# glgB, 1,4-alpha-glucan branching enzyme, Clostridioides difficile

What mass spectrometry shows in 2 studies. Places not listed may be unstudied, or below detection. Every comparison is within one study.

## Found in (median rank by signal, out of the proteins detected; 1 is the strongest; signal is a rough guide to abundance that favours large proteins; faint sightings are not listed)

- cultured cells  rank 780 of 1600 (1 study)
- cultured cells (Clostridioides difficile with Agathobacter rectalis)  rank 1200 of 1700 (1 study)

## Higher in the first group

- co-culture with Agathobacter rectalis vs mono-culture, in Clostridioides difficile 630 grown anaerobically in mGAM medium: 1.8-fold (n=4)